# Danio rerio DNA helicase (xrcc6)

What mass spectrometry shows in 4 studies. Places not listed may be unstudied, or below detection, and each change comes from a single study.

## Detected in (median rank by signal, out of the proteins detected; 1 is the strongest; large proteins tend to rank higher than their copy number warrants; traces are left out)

embryo | #910 of 3800 (1 study)
PAC2 cells | #1200 of 6400 (1 study)
larval trunk | #1400 of 5700 (1 study)
liver | #2500 of 5200 (1 study)